**ELMO2 (Engulfment and cell motility protein 2) in Homo sapiens (entries 1 to 287 of 574)**

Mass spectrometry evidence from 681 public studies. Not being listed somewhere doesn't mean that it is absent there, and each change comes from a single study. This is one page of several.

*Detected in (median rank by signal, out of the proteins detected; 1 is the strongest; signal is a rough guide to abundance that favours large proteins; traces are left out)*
• high-grade glioma	no. 330 of 4600 (1 study)
• lymphoma cell lines	no. 740 of 9100 (1 study)
• pancreatic tumor stroma	no. 380 of 1900 (1 study)
• soleus muscle	no. 670 of 5800 (1 study)
• macrophages	no. 670 of 3600 (2 studies, 610 to 720)
• iPSC-derived astrocytes (Homo sapiens with JC polyomavirus)	no. 1000 of 7600 (1 study)
• HFFF2 cells	no. 1000 of 6700 (1 study)
• osteoblasts	no. 1100 of 7100 (1 study)
• mature monocyte-derived dendritic cells (Homo sapiens with human herpesvirus 2)	no. 850 of 3800 (1 study)
• BT-549 cells	no. 1200 of 7000 (3 studies, 970 to 1900)
• HFFF2 cells (Homo sapiens with Human betaherpesvirus 5)	no. 1200 of 6800 (1 study)
• iPSC-derived microglia	no. 1100 of 4800 (4 studies, 780 to 1400)
• pleura	no. 1200 of 5500 (1 study)
• CHME3 cells	no. 1000 of 3800 (1 study)
• TIG-3 cells	no. 1300 of 6700 (1 study)
• HFFF-TERT fibroblasts (Homo sapiens with Human betaherpesvirus 5)	no. 1400 of 7000 (2 studies, 1100 to 1600)
• pancreatic tumor	no. 1500 of 7600 (3 studies, 640 to 2000)
• iPSC-derived macrophages	no. 1100 of 4500 (4 studies, 660 to 1600)
• kidney tubular epithelial cells	no. 1600 of 9200 (1 study)
• NB1 cells	no. 1600 of 8300 (2 studies, 450 to 2700)
• anterior lens capsule	no. 1300 of 5500 (1 study)
• Hs 578T cells	no. 1300 of 5600 (2 studies, 890 to 1800)
• valve interstitial cells	no. 1600 of 7600 (1 study)
• GSC456 glioblastoma stem cells	no. 1500 of 7000 (1 study)
• A549-hACE2 cells (Homo sapiens with Severe acute respiratory syndrome coronavirus 2)	no. 1500 of 6700 (1 study)
• A549-hACE2 cells	no. 1500 of 6700 (1 study)
• prefrontal cortex	no. 1700 of 8500 (1 study)
• CA1 region of hippocampus	no. 1400 of 5300 (1 study)
• embryoid bodies	no. 1600 of 7200 (1 study)
• monocytes (Homo sapiens with Zika virus)	no. 1000 of 2800 (1 study)
• fibroblasts (Homo sapiens with Murine respirovirus)	no. 1600 of 7300 (1 study)
• MRC-5 cells	no. 1500 of 5900 (1 study)
• monocyte-derived macrophages	no. 1200 of 4300 (9 studies, middle half 1200 to 1300)
• midbrain organoids	no. 1500 of 6300 (1 study)
• THP-1 macrophages (Homo sapiens with Vaccinia virus)	no. 1600 of 7200 (1 study)
• THP-1 macrophages	no. 1300 of 4800 (8 studies, middle half 1000 to 1500)
• ovarian clear cell carcinoma cells	no. 1500 of 6100 (1 study)
• foreskin fibroblasts	no. 1400 of 5100 (2 studies, 910 to 1900)
• nasal mucosa	no. 1200 of 4000 (1 study)
• mesangial cells	no. 1600 of 6800 (1 study)
• skeletal muscle myotubes	no. 1100 of 3300 (1 study)
• AsPC-1 cells	no. 1600 of 6700 (1 study)
• exocrine pancreas parenchyma	no. 1600 of 5900 (1 study)
• monocytes	no. 1100 of 2900 (4 studies, 910 to 1700)
• HCCLM3 cells	no. 1600 of 5800 (1 study)
• dentate gyrus	no. 1400 of 4900 (1 study)
• MRC-5 cells (Homo sapiens with Simian adenovirus Y25 with Severe acute respiratory syndrome coronavirus 2)	no. 1600 of 5900 (1 study)
• MOLT-4 cells	no. 1600 of 5600 (2 studies, 1400 to 1700)
• monocyte-derived mature dendritic cells (Homo sapiens with Human alphaherpesvirus 2)	no. 1300 of 3900 (1 study)
• osteosarcoma cells	no. 1800 of 7100 (1 study)
• LM2 cells	no. 1800 of 7400 (1 study)
• lung tumor	no. 1700 of 6600 (3 studies, 1000 to 2500)
• SEM cells	no. 1900 of 8100 (1 study)
• bone marrow mesenchymal stem cells	no. 1600 of 5500 (2 studies, 1500 to 1700)
• pancreatic stroma	no. 1600 of 5300 (1 study)
• blood neutrophils	no. 1400 of 3900 (8 studies, middle half 1300 to 1700)
• pericytes	no. 1800 of 6500 (1 study)
• microglia	no. 1900 of 7200 (1 study)
• iPSC-derived neural cells	no. 2000 of 8300 (1 study)
• white matter	no. 1900 of 6900 (1 study)
• giant cell tumor of bone cells	no. 1900 of 7000 (1 study)
• monocyte-derived mature dendritic cells (Homo sapiens with Human alphaherpesvirus 1)	no. 1400 of 3900 (1 study)
• HPAF-II cells	no. 1600 of 4900 (1 study)
• fibroblasts (Homo sapiens with human cytomegalovirus)	no. 1900 of 6600 (1 study)
• PSN1 cells	no. 2200 of 8900 (1 study)
• circulating osteoprogenitor cells	no. 1200 of 2900 (1 study)
• ARPE-19 cells	no. 1900 of 6600 (2 studies, 1300 to 2400)
• KBM-7 cells	no. 2000 of 7500 (1 study)
• CD8+ CAR-T cells	no. 1900 of 6400 (1 study)
• RC-K8 cells	no. 2100 of 7800 (1 study)
• NCI-H1568 cells	no. 2000 of 7200 (1 study)
• Capan-2 cells	no. 1700 of 4900 (1 study)
• HPNE cells	no. 1700 of 4900 (1 study)
• BJ fibroblasts	no. 1200 of 2500 (1 study)
• intermediate monocytes	no. 1500 of 4100 (1 study)
• cortical organoids	no. 1800 of 5400 (2 studies, 1400 to 2100)
• skin-derived mast cells	no. 1500 of 4100 (1 study)
• differentiated neural progenitor cells	no. 1900 of 5900 (1 study)
• CD8+ T cell clones	no. 1300 of 2800 (1 study)
• SGBS preadipocytes	no. 1200 of 2600 (1 study)
• BJ-5ta cells	no. 2000 of 6400 (1 study)
• dermal fibroblasts	no. 1900 of 5700 (8 studies, middle half 1700 to 2500)
• dermal microvascular endothelial cells	no. 2000 of 6700 (2 studies, 1800 to 2200)
• HFFF-TERT fibroblasts	no. 2100 of 6900 (2 studies, 1700 to 2400)
• U1 cells (Homo sapiens with Human immunodeficiency virus 1)	no. 2000 of 6400 (1 study)
• HCA2 fibroblasts	no. 1100 of 2000 (1 study)
• iPSC-derived cortical neurons	no. 1700 of 4600 (1 study)
• thymus	no. 1400 of 3100 (1 study)
• cervical squamous cell carcinoma cells	no. 2000 of 6300 (1 study)
• low-density neutrophils	no. 1400 of 3100 (1 study)
• HFFF-TERT fibroblasts (Homo sapiens with Vaccinia virus)	no. 2200 of 6900 (2 studies, 1700 to 2600)
• HFFF-TERT fibroblasts (Homo sapiens with human cytomegalovirus)	no. 2000 of 5800 (1 study)
• cultured breast cell line	no. 2200 of 6900 (1 study)
• dental pulp stem cells	no. 1700 of 4400 (1 study)
• cancer-associated fibroblasts	no. 2200 of 6700 (2 studies, 1900 to 2500)
• A549 cells (Homo sapiens with Simian adenovirus Y25 with Severe acute respiratory syndrome coronavirus 2)	no. 2100 of 6400 (1 study)
• bone marrow mesenchymal stromal cells	no. 1900 of 4800 (2 studies, 1700 to 2000)
• hippocampus	no. 1800 of 4200 (3 studies, 1300 to 2300)
• SW1990 cells	no. 2300 of 7000 (1 study)
• synovial fibroblasts	no. 2100 of 6000 (1 study)
• renal proximal tubular epithelial cells (Homo sapiens with BK polyomavirus)	no. 2400 of 7500 (1 study)
• HUVEC-CS cells	no. 2100 of 5900 (1 study)
• aortic smooth muscle cells	no. 2000 of 5300 (1 study)
• MEL202 R625G-DEG cells	no. 2400 of 7900 (1 study)
• THP-1 cells	no. 2000 of 5100 (15 studies, middle half 1400 to 2400)
• HFF-1 cells (Homo sapiens with Human betaherpesvirus 5)	no. 2000 of 5100 (1 study)
• iPSC-derived neuronal cells	no. 2400 of 7600 (1 study)
• endothelial cells	no. 1800 of 4300 (1 study)
• lentoid bodies	no. 2600 of 8700 (1 study)
• retinal pigment epithelium	no. 2400 of 7100 (1 study)
• renal proximal tubular epithelial cells	no. 2400 of 7500 (1 study)
• CD3+ T cells	no. 1600 of 3100 (1 study)
• cholangiocytes	no. 2400 of 7500 (1 study)
• tumor	no. 2200 of 6200 (1 study)
• neutrophils	no. 1600 of 3100 (4 studies, 1400 to 1900)
• bone marrow stromal stem cells	no. 1700 of 3700 (1 study)
• CD4+ T cells	no. 2500 of 7700 (2 studies, 1500 to 3500)
• entorhinal cortex	no. 2000 of 4800 (1 study)
• placenta barrier model	no. 2400 of 7000 (1 study)
• 1321N1 cells	no. 3000 of 11000 (1 study)
• pericytes (Homo sapiens with Human immunodeficiency virus 1 with Severe acute respiratory syndrome coronavirus 2)	no. 2300 of 6500 (1 study)
• hTERT RPE-1 cells	no. 2400 of 7100 (3 studies, 1100 to 2900)
• A549 cells (Homo sapiens with Severe acute respiratory syndrome coronavirus 2)	no. 2200 of 6000 (2 studies, 2000 to 2500)
• VL-17A cells	no. 2300 of 6100 (1 study)
• iPSC-derived retinal pigment epithelium	no. 2500 of 7600 (1 study)
• peripheral blood mononuclear cells	no. 2200 of 5900 (5 studies, 1600 to 2900)
• medulloblastoma tumor	no. 2600 of 8300 (1 study)
• glioblastoma cells	no. 2500 of 7200 (3 studies, 1300 to 2900)
• leukemic stem/progenitor cells	no. 2600 of 7800 (1 study)
• spleen	no. 1700 of 3200 (1 study)
• H1299 cells	no. 2600 of 7500 (2 studies, 1500 to 3600)
• LX-2 cells	no. 2500 of 7300 (2 studies, 2200 to 2800)
• medulloblastoma	no. 2600 of 7700 (2 studies)
• carotid atherosclerotic plaque	no. 2000 of 4400 (1 study)
• pericytes (Homo sapiens with Severe acute respiratory syndrome coronavirus 2)	no. 2400 of 6500 (1 study)
• lung endothelial cells	no. 2700 of 8500 (1 study)
• blood outgrowth endothelial cells	no. 2700 of 8300 (1 study)
• EA.hy926 cells	no. 2600 of 7900 (2 studies, 2200 to 3000)
• perirhinal cortex	no. 2100 of 4900 (1 study)
• CD4+CCR6+ T cells	no. 2100 of 5000 (1 study)
• granulosa cells	no. 2200 of 5200 (2 studies, 1900 to 2400)
• kidney endothelial cells	no. 2800 of 8500 (1 study)
• fibroblasts	no. 2500 of 6800 (5 studies, 1600 to 3200)
• TEX cells	no. 2500 of 6800 (1 study)
• cardiac endothelial cells	no. 2800 of 8400 (1 study)
• A673 cells	no. 2400 of 6300 (1 study)
• 1BR3-hTERT cells	no. 2600 of 7400 (1 study)
• olfactory neuroepithelial cells	no. 1700 of 2900 (1 study)
• MD55A3 cells	no. 2700 of 7700 (1 study)
• Patu-T cells	no. 1600 of 2800 (1 study)
• AML cells	no. 2400 of 6000 (3 studies, 2200 to 2500)
• liver endothelial cells	no. 2800 of 8400 (1 study)
• T2 cells	no. 2100 of 4700 (1 study)
• mature monocyte-derived dendritic cells	no. 1900 of 3800 (1 study)
• MDA-MB-231 cells	no. 2200 of 4900 (28 studies, middle half 1500 to 2400)
• A549 cells	no. 2600 of 6700 (22 studies, middle half 2100 to 2800)
• HUVEC	no. 2500 of 6500 (5 studies, 2300 to 3100)
• C-28/I2 cells	no. 1900 of 3800 (1 study)
• iPSC-derived cardioids	no. 2100 of 4600 (1 study)
• endothelial colony forming cells	no. 2900 of 8300 (1 study)
• GAMG cells	no. 2600 of 7000 (2 studies, 2200 to 3000)
• U2OS cells	no. 2600 of 6700 (11 studies, middle half 2100 to 2800)
• Tig120 fibroblasts	no. 1900 of 3500 (1 study)
• pancreatic neuroendocrine neoplasm	no. 2600 of 7000 (1 study)
• induced neurons	no. 2800 of 7600 (3 studies, 2600 to 2900)
• synovial membrane	no. 2600 of 7000 (1 study)
• brain microvascular endothelial cells	no. 2200 of 4900 (5 studies, 1700 to 2500)
• adrenal gland	no. 2600 of 6900 (2 studies, 2400 to 2900)
• iPSC-derived neurons	no. 2800 of 7500 (4 studies, 1800 to 3200)
• monocyte-derived mature dendritic cells	no. 2000 of 3900 (1 study)
• MIA PaCa-2 cells	no. 2500 of 6100 (7 studies, 1300 to 5700)
• mature monocyte-derived dendritic cells (Homo sapiens with human herpesvirus 1)	no. 2000 of 3800 (1 study)
• 143B cells	no. 2200 of 4500 (1 study)
• lung microvascular endothelial cells	no. 2200 of 4600 (1 study)
• PC-3 cells	no. 2600 of 6400 (9 studies, middle half 2500 to 2700)
• A549-ACE2 cells (Homo sapiens with Severe acute respiratory syndrome coronavirus 2)	no. 2400 of 5500 (2 studies, 1600 to 3200)
• dermal lymphatic endothelial cells	no. 2200 of 4600 (1 study)
• memory T cells	no. 2400 of 5500 (1 study)
• HFF-1 cells	no. 2200 of 4700 (4 studies, 1900 to 2600)
• Ishikawa cells	no. 2700 of 6800 (1 study)
• NCI-H2030 cells	no. 2500 of 5600 (2 studies, 2100 to 2800)
• CD8+ T cells	no. 1600 of 2400 (2 studies, 1400 to 1800)
• conventional CD4+ T cells	no. 1800 of 3000 (1 study)
• UM-UC-3 cells	no. 2100 of 4100 (2 studies, 1500 to 2700)
• mesenchymal stem cells	no. 2600 of 6300 (3 studies, 2000 to 3200)
• Ewing sarcoma xenograft tumors (Homo sapiens with Mus musculus)	no. 2500 of 5600 (1 study)
• U-87 MG cells	no. 2900 of 7400 (3 studies, 1500 to 3100)
• iPSC-derived dopaminergic neurons	no. 3100 of 8800 (1 study)
• DU145 cells	no. 2600 of 6200 (2 studies, 2300 to 3000)
• MV4-11 cells	no. 2700 of 6300 (6 studies, 1400 to 3300)
• A-498 cells	no. 2900 of 7400 (1 study)
• SaOS-2 cells	no. 2800 of 7000 (1 study)
• mobilized peripheral blood CD34+ cells	no. 3100 of 8300 (1 study)
• iPSC-derived endothelial cells	no. 2800 of 6700 (1 study)
• Panc-1 cells	no. 2800 of 6600 (5 studies, 2200 to 4100)
• skin fibroblasts	no. 2200 of 4100 (9 studies, middle half 1800 to 2600)
• 451Lu cells	no. 2200 of 4000 (1 study)
• olfactory bulb	no. 1900 of 3000 (2 studies, 1600 to 2200)
• A549 cells (Homo sapiens with Influenza A virus)	no. 2900 of 7100 (4 studies, 2500 to 3500)
• CD4+ CAR-T cells	no. 2400 of 5100 (1 study)
• pancreatic cancer cells	no. 2900 of 7000 (2 studies, 2700 to 3100)
• neural stem cells	no. 3200 of 8400 (2 studies, 3000 to 3400)
• AML blasts	no. 2600 of 5800 (2 studies, 2500 to 2700)
• brain	no. 2500 of 5100 (3 studies, 1500 to 3100)
• glioma stem cells	no. 3200 of 8500 (2 studies, 3100 to 3400)
• MOLM-13 cells	no. 3100 of 7600 (2 studies, 2800 to 3300)
• HMC3 cells	no. 3200 of 8100 (2 studies, 2200 to 4100)
• Kasumi-1 cells	no. 2400 of 4500 (2 studies, 1800 to 2900)
• RKO cells	no. 2800 of 6500 (6 studies, 1900 to 3500)
• brain endothelial cells	no. 3300 of 8500 (1 study)
• femoral artery	no. 2100 of 3600 (1 study)
• astrocytes (Homo sapiens with Severe acute respiratory syndrome coronavirus 2)	no. 2600 of 5600 (1 study)
• A549-ACE2 cells	no. 2700 of 6000 (2 studies, 1600 to 3900)
• SKOV3-IP1 cells	no. 2800 of 6300 (1 study)
• DKFZ-BT66 cells	no. 2700 of 5700 (1 study)
• Merkel cell carcinoma xenograft tumor (Homo sapiens with Mus musculus)	no. 3700 of 11000 (1 study)
• regulatory T cells	no. 2000 of 3100 (1 study)
• mammary epithelial and breast cancer cell lines	no. 2300 of 4300 (1 study)
• BT40 cells	no. 2400 of 4600 (1 study)
• bone marrow mesenchymal progenitor cells	no. 2100 of 3500 (1 study)
• LM3 cells	no. 2600 of 5300 (1 study)
• cancer cell lines	no. 3000 of 6900 (2 studies, 2600 to 3400)
• SK-OV-3 cells	no. 2500 of 4800 (1 study)
• peripheral blood leukemia cells	no. 2700 of 5600 (3 studies, 2500 to 3100)
• astrocytes	no. 2700 of 5600 (1 study)
• aortic endothelial cells	no. 2800 of 6100 (2 studies, 2100 to 3600)
• coronary artery endothelial cells	no. 2500 of 4800 (1 study)
• sperm	no. 3000 of 6800 (2 studies, 2400 to 3500)
• LS1034 cells	no. 3200 of 7900 (1 study)
• thoracic aorta	no. 3000 of 6800 (1 study)
• pheochromocytoma cells	no. 2200 of 3600 (1 study)
• skin tumor	no. 2900 of 6500 (1 study)
• iPSC-derived astrocytes	no. 3000 of 6900 (3 studies, 2800 to 3500)
• OCI-AML3 cells	no. 2300 of 4100 (3 studies, 1300 to 2700)
• trophectoderm stem cells	no. 2000 of 3000 (1 study)
• HEK293T cells	no. 3100 of 7200 (19 studies, middle half 2700 to 3800)
• cerebral organoids	no. 3100 of 7200 (4 studies, 2000 to 3700)
• lung	no. 2800 of 5800 (5 studies, 1400 to 3400)
• IMR-90 cells	no. 3200 of 7500 (1 study)
• RPTEC/TERT1 cells	no. 2300 of 4000 (1 study)
• Mono-Mac-6 cells	no. 2900 of 6000 (1 study)
• breast tumor	no. 2800 of 5800 (2 studies, 2500 to 3100)
• glioblastoma tumor	no. 2100 of 3100 (1 study)
• UPMM3 cells	no. 2100 of 3200 (1 study)
• D283 Med cells	no. 3600 of 9600 (1 study)
• breast	no. 3000 of 6600 (2 studies, 2300 to 3800)
• THP-1 cells (Homo sapiens with Mycobacterium marinum)	no. 2100 of 3100 (1 study)
• temporal cortex	no. 2600 of 4800 (2 studies, 2300 to 2800)
• T cells	no. 2600 of 4800 (4 studies, 1600 to 3000)
• bile duct	no. 2500 of 4600 (1 study)
• HepG2 cells	no. 3200 of 7200 (15 studies, middle half 2700 to 3800)
• UPMD2 cells	no. 2100 of 3200 (1 study)
• SK-N-SH cells (Homo sapiens with Severe acute respiratory syndrome coronavirus 2)	no. 2500 of 4600 (1 study)
• cardiac fibroblasts	no. 2400 of 3900 (1 study)
• kidney	no. 2800 of 5400 (2 studies, 2600 to 3000)
• proximal tubular epithelial cells	no. 3000 of 6400 (1 study)
• SNU-387 cells	no. 3000 of 6300 (2 studies, 2000 to 4000)
• astrocytes (Homo sapiens with Human immunodeficiency virus 1 with Severe acute respiratory syndrome coronavirus 2)	no. 2800 of 5600 (1 study)
• MM6 cells	no. 2900 of 5900 (1 study)
• kidney tubulointerstitium	no. 3100 of 6800 (1 study)
• neuroepithelial stem cells	no. 2200 of 3200 (1 study)
• OCI-AML2 cells	no. 3000 of 6100 (1 study)
• T47D cells	no. 2900 of 5800 (2 studies, 2500 to 3300)
• fibroblasts (Homo sapiens with Human betaherpesvirus 5)	no. 3200 of 6900 (1 study)
• Huh7 cells (Homo sapiens with MERS coronavirus)	no. 3200 of 6900 (1 study)
• Huh7 cells (Homo sapiens with SARS coronavirus)	no. 3100 of 6500 (1 study)
• peripheral blood AML blasts	no. 2800 of 5500 (1 study)
• SIG-M5 cells	no. 2900 of 5800 (1 study)
• SK-MEL-28 cells	no. 4000 of 11000 (1 study)
• MCF7 cells	no. 3300 of 7300 (6 studies, 1900 to 5000)
• myoblasts (Homo sapiens with Zika virus)	no. 2200 of 3300 (1 study)
• myotubes	no. 2700 of 4800 (1 study)
• HT-1080 cells	no. 3500 of 8200 (3 studies, 3200 to 4100)
• cerebral cortex	no. 2900 of 5600 (3 studies, 2800 to 3500)
• SCC13 cells	no. 2600 of 4400 (1 study)
• ML-2 cells	no. 2900 of 5800 (1 study)
• naive T cells	no. 2800 of 5400 (1 study)
• myoblasts	no. 2200 of 3400 (1 study)
• MNT-1 cells	no. 3000 of 5800 (2 studies, 2400 to 3500)
• T-REx-293 cells	no. 3700 of 8900 (1 study)
• HepAD38 cells	no. 2600 of 4400 (1 study)
• Flp-In 293 cells	no. 3400 of 7700 (1 study)
• KGN cells	no. 2700 of 4600 (2 studies, 2200 to 3100)
• SUM159PT cells	no. 3200 of 6400 (3 studies, 2900 to 3700)
• right atrium	no. 2800 of 5200 (1 study)
• ERα-CALUX cells	no. 2700 of 4700 (1 study)
• LPS141 cells	no. 3200 of 6600 (1 study)